Zea mays LOC100217168, GrpE protein homolog

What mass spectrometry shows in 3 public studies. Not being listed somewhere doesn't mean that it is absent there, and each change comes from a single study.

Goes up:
water stress vs well-watered — leaves of drought-sensitive popcorn inbred line L61 (Zea mays var. everta) — 2.3x (n=3)
drought (40% field capacity) vs ambient moisture (80% field capacity), both with autoclaved inoculum — roots of greenhouse-grown maize plants inoculated with Andropogon virginicus soil rhizobiota — 2.8x (n=3)

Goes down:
PEG osmotic stress vs control in tolerant line — leaves of popcorn maize seedlings of the osmotic-tolerant inbred line 1824-2 — 2.2x (n=3)
PEG osmotic stress vs control in sensitive line — leaves of popcorn maize seedlings of the osmotic-sensitive inbred line 1877-3 — 3.7x (n=3)